Pdcd2 (Programmed cell death protein 2), Mus musculus [P46718]

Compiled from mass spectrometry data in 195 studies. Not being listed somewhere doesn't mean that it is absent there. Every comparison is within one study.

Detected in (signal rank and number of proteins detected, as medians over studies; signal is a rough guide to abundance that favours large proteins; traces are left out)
pluripotent stem cells [rank 1100 of 7000 (1 study)]
CGR8 cells [rank 1200 of 6000 (1 study)]
reticulocytes [rank 930 of 2500 (1 study)]
Pfa1 cells [rank 1400 of 4100 (1 study)]
stomach [rank 2000 of 7700 (1 study)]
pre-B cells [rank 1300 of 3100 (1 study)]
induced regulatory T cells [rank 1500 of 3800 (1 study)]
gastruloids [rank 1900 of 5000 (1 study)]
activated B cells [rank 2400 of 7800 (2 studies, 1900 to 2900)]
Hoxb8 progenitor cells [rank 1900 of 4800 (1 study)]
blastocyst [rank 2000 of 5200 (2 studies, 1900 to 2100)]
E0771 cells [rank 2300 of 6000 (1 study)]
spermatocytes [rank 2600 of 7000 (1 study)]
visceral adipose tissue [rank 2900 of 8700 (1 study)]
embryonic stem cells [rank 2200 of 5100 (22 studies, middle half 1700 to 2800)]
morula [rank 2000 of 4300 (2 studies, 2000 to 2100)]
preCFU-E bone marrow progenitors [rank 2100 of 4400 (1 study)]
brown adipose tissue [rank 2800 of 7900 (1 study)]
CD8+ T cells [rank 2600 of 6700 (9 studies, middle half 2500 to 3000)]
microglia [rank 3000 of 8500 (2 studies, 1600 to 4300)]
MIN6 cells [rank 3000 of 8300 (1 study)]
lung adenocarcinoma cells [rank 2400 of 5500 (1 study)]
Hepa 1-6 cells [rank 3000 of 7800 (1 study)]
naive CD4+ T cells [rank 2300 of 4500 (1 study)]
subcutaneous adipose tissue [rank 3200 of 8700 (1 study)]
NSC-34 cells [rank 2700 of 6300 (1 study)]
spermatogonia [rank 3000 of 7300 (1 study)]
mIMCD3 cells [rank 2600 of 5400 (1 study)]
anterior presomitic mesoderm [rank 3100 of 7500 (1 study)]
spinal cord macrophages [rank 3300 of 8400 (1 study)]
blood progenitor cells [rank 3200 of 8300 (1 study)]
somites [rank 3100 of 7500 (1 study)]
IMG microglial cells [rank 3100 of 7700 (2 studies, 2700 to 3600)]
mast cells [rank 3000 of 6600 (1 study)]
posterior presomitic mesoderm [rank 3200 of 7400 (1 study)]
late 1-cell embryo [rank 2700 of 5200 (2 studies, 2000 to 3400)]
B16-F10 cells [rank 3200 of 7400 (1 study)]
testis [rank 3500 of 8400 (3 studies, 2300 to 5200)]
ML-1 cells [rank 3200 of 7000 (1 study)]
neocortex [rank 2800 of 5100 (1 study)]
primary neurons [rank 3700 of 9200 (1 study)]
small cell lung cancer cells [rank 3000 of 5700 (1 study)]
NIH-3T3 cells [rank 3300 of 6800 (2 studies, 2900 to 3600)]
podocytes [rank 3400 of 7400 (1 study)]
C2C12 cells [rank 3100 of 6100 (2 studies, 3000 to 3100)]
hepatocytes [rank 3500 of 7700 (2 studies, 2200 to 4900)]
immortalized macrophages [rank 2800 of 4900 (1 study)]
late 2-cell embryo [rank 2900 of 5200 (2 studies, 2300 to 3600)]
J774A.1 cells [rank 3100 of 5900 (1 study)]
immortalized bone marrow-derived macrophages [rank 2400 of 3500 (3 studies, 2000 to 2900)]
BV-2 cells [rank 3200 of 6200 (3 studies, 2200 to 3700)]
primary myoblasts [rank 3200 of 6000 (1 study)]
oocytes [rank 2500 of 3700 (3 studies, 2400 to 2600)]
embryo [rank 3100 of 5700 (1 study)]
B cells [rank 3400 of 6800 (2 studies, 2800 to 4000)]
preMegE bone marrow progenitors [rank 2700 of 4200 (1 study)]
kidney medullary cells [rank 2700 of 4200 (1 study)]
BMA3.1A7 cells [rank 3100 of 5500 (1 study)]
naive CD8+ T cells [rank 2800 of 4300 (1 study)]
embryonic fibroblasts [rank 3400 of 6600 (14 studies, middle half 3000 to 4100)]
colon epithelial cells [rank 3300 of 6200 (2 studies, 3000 to 3700)]
RAW264.7 cells [rank 3200 of 5700 (2 studies, 2900 to 3500)]
MII oocytes [rank 3100 of 5200 (2 studies, 2900 to 3300)]
head [rank 3300 of 5800 (1 study)]
pancreatic cancer cells [rank 3600 of 7100 (1 study)]
T cells [rank 3600 of 6800 (2 studies, 3300 to 3800)]
CLU177 cells [rank 2800 of 4100 (1 study)]
liver [rank 3500 of 6500 (23 studies, middle half 3200 to 3900)]
spleen [rank 3900 of 7900 (4 studies, 2900 to 5000)]
glomerulus [rank 3500 of 6300 (1 study)]
thymus [rank 4000 of 7900 (2 studies, 2700 to 5200)]
gastrocnemius muscle [rank 3100 of 4700 (2 studies, 2500 to 3600)]
neuroblastoma tumor [rank 4100 of 8200 (2 studies, 1900 to 6300)]
B16 cells [rank 3400 of 5600 (1 study)]
spinal cord stem cell cultures [rank 3900 of 7700 (1 study)]
activated CD4+ T cells [rank 3100 of 4800 (1 study)]
tenocytes [rank 3600 of 6200 (1 study)]
ovary [rank 4000 of 7900 (1 study)]
activated splenocytes [rank 3200 of 5000 (1 study)]
cytotoxic T cells [rank 3700 of 6600 (5 studies, 2400 to 3900)]
colon [rank 4300 of 8800 (3 studies, 650 to 6100)]
cerebellum [rank 3400 of 5500 (1 study)]
cortical neurons [rank 3900 of 6900 (3 studies, 3300 to 5600)]
hematopoietic progenitor cells [rank 3800 of 6600 (1 study)]
pericytes [rank 3400 of 5000 (1 study)]
MutuDC cells [rank 3800 of 6400 (1 study)]
N9 microglia [rank 3800 of 6300 (1 study)]
Ba/F3 cells [rank 3600 of 5700 (1 study)]
muscle stem cells [rank 3700 of 5900 (2 studies, 3400 to 4100)]
skeletal muscle [rank 4000 of 6500 (3 studies, 1900 to 4600)]
LM3 cells [rank 3800 of 5800 (1 study)]
Neuro-2a cells [rank 4300 of 7200 (2 studies, 3500 to 5100)]
Th17 cells [rank 4000 of 6000 (1 study)]
MH22a cells [rank 4200 of 6300 (1 study)]
lung fibroblasts [rank 4500 of 7100 (1 study)]
bone marrow-derived macrophages [rank 4500 of 7100 (2 studies, 3900 to 5100)]
lymph node T cells [rank 4500 of 7000 (1 study)]
mini-oocytes [rank 4200 of 6000 (1 study)]
CD4+ T cells [rank 4500 of 7100 (5 studies, 3100 to 4700)]
kidney [rank 5100 of 9000 (2 studies, 3700 to 6600)]
embryo head [rank 4700 of 7400 (1 study)]
round spermatids [rank 4600 of 7000 (1 study)]
brain [rank 5800 of 11000 (1 study)]
Th2 cells [rank 4800 of 7200 (1 study)]
hippocampal neurons [rank 5400 of 8000 (1 study)]
dorsal root ganglion [rank 5700 of 8800 (2 studies, 5000 to 6400)]
glomeruli [rank 6100 of 9700 (1 study)]
hepatoma cells [rank 5800 of 8600 (1 study)]

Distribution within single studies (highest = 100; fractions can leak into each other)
blastocyst 100, morula 88, late 1-cell embryo 77, 4-cell embryo 58, down to MII oocytes 44
BV-2 cells 100, cultured microglia 11, microglia 5
fractions of neural stem cells: cytosol 100, whole 64, nucleus 22

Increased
LPS + IL-4 stimulation vs naive [primary B cells from mouse lymph nodes, activated in culture]: 3× (n=3)
activated vs naive [primary B cells from mouse lymph nodes]: 2.8× (n=3)
LPS and IL-4 (24 h) vs naive [CD19+ B cells sorted from lymph nodes of adult C57BL/6 mice]: 2.2× (n=3)
anti-IgM (40 h) vs naive [B cells purified from lymph nodes of adult C57BL/6 mice]: 1.6× (n=3)
anti-IgM + anti-CD40 (40 h) vs naive [B cells purified from lymph nodes of adult C57BL/6 mice]: 1.8× (n=3)
anti-IgM + anti-CD40 + IL-4 (40 h) vs naive [B cells purified from lymph nodes of adult C57BL/6 mice]: 1.7× (n=3)
anti-IgM + IL-4 (40 h) vs naive [B cells purified from lymph nodes of adult C57BL/6 mice]: 1.7× (n=3)
leukemia with heterozygous mutant IL7R vs control pro/pre-B cells [sorted CD45-intermediate B220-intermediate IgM-negative pro- and pre-B cell precursors from bone marrow of mice]: 1.6× (n=3)
CD3/CD28 activation for 48 h vs non-stimulated, empty vector [primary CD4+ T cells from mice transduced with an empty vector]: 1.8× (n=4)
CD3/CD28 stimulation for 48 h vs not stimulated, Foxk1 knockout [CD8+ T cells from wild-type mice]: 1.9× (n=4)
day 3 vs day 0 of reprogramming, wild-type [mouse embryonic fibroblasts and early iPSC colonies during reprogramming with Yamanaka factors]: 1.7× (n=3)
day 3 vs day 0 of reprogramming, CYLD-deficient [mouse embryonic fibroblasts and early iPSC colonies during reprogramming with Yamanaka factors]: 1.8× (n=3)
LPS (6 h) vs untreated, in MARCKS knockout cells [immortalized mouse macrophages with CRISPR MARCKS knockout]: 1.8× (n=3)
LPS (24 h) vs untreated, in MARCKS knockout cells [immortalized mouse macrophages with CRISPR MARCKS knockout]: 2.2× (n=3)
wild-type Citrobacter rodentium infection vs uninfected [intestinal epithelial cells isolated from the colon of mice]: 1.4× (n=2)
late 1-cell embryo vs MII oocyte [mouse oocytes and preimplantation embryos]: 1.8× (n=3)
p62 T352A knock-in vs p62 wild type, both with hepatocyte Atg7 knockout [cytoplasmic fraction of livers from 3-month-old C57BL/6 mice]: 2.6×
partial hepatectomy vs control [liver of mice]: 1.5× (n=7)
morula vs 8-cell embryo [mouse oocytes and preimplantation embryos]: 1.6× (n=3)
valinomycin vs vehicle [mouse NIH-3T3 fibroblasts]: quantified only in Valinomycin (n=3)

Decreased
rapamycin vs no rapamycin, both with anti-IgM + anti-CD40 + IL-4 [primary B cells from mouse lymph nodes, activated in culture]: 1.6× (n=3)
TLR9 ligand added vs none, in wild-type B cells stimulated with anti-IgM and anti-CD40 [splenic CD23+ B cells from mice, purified and stimulated in vitro]: 1.5× (n=4)
TLR9 ligand added vs none, in Rock1 knockout B cells stimulated with anti-IgM and anti-CD40 [splenic CD23+ B cells from mice, purified and stimulated in vitro]: 1.5× (n=4)
24 h starvation vs untreated [cultured Kras-driven mouse cancer cells (PMXS vector control line)]: 1.3× (n=3)
CYLD-deficient vs wild-type, day 3 of reprogramming [mouse embryonic fibroblasts and early iPSC colonies during reprogramming with Yamanaka factors]: 1.6× (n=3)
CYLD-deficient vs wild-type, day 4 of reprogramming [mouse embryonic fibroblasts and early iPSC colonies during reprogramming with Yamanaka factors]: 2× (n=3)
50 nM rapamycin (40 h) vs DMSO in Elp3 knockout cells [mouse EPP2 pancreatic cancer cells with doxycycline-induced Cas9]: 1.6× (n=5)
hepatocyte-specific Atg7 knockout vs control [cytoplasmic fraction of livers from 3-month-old C57BL/6 mice]: 2.8×
24 h 2D culture of primary hepatocytes vs whole liver [primary hepatocytes isolated from liver of adult male C57BL/6NTac mice and 2D-cultured vs liver of adult male C57BL/6NTac mice]: 3× (n=8)
Ube2h conditional knockout (Vav1-Cre) vs wild type [sorted blood reticulocytes of mice]: 1.3× (n=3)
zygotene vs leptotene spermatocytes [sorted male germ cells from mouse testis]: 3× (n=3)
early pachytene vs zygotene spermatocytes [sorted male germ cells from mouse testis]: 1.6× (n=3)

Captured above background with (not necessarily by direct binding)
CD6-Strep-tag pull-down vs untagged wild-type control, both unstimulated [Strep-Tactin pull-downs from long-term expanded primary CD4+ T cells of C57BL/6 mice]: 4.7× (n=5)
ATG7(2) pull-down vs empty vector pull-down [anti-FLAG pull-downs from Atg7 knockout mouse embryonic fibroblasts]: 2.7× (n=3)
GST-Zfp697 pull-down vs GST alone [GST pull-downs from nuclear extracts of livers of adult male C57BL/6N mice]: quantified only in GST-Zfp697 (n=3)
R3 peptide pull-down vs A3 control peptide pull-down [pull-downs with biotinylated peptides from sciatic nerve axoplasm of mice]: quantified only in R3 peptide (n=3)

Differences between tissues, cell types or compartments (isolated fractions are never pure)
kidney vs brain [Mus musculus]: 1.6× lower (n=2)
nucleus vs whole cell input [mouse neural stem cells]: 2.9× lower (n=4)
nucleus vs cytosol [mouse neural stem cells]: 4.7× lower (n=4)
preCFU-E vs preMegE, both wild type [Mus musculus]: 1.7× higher (n=3)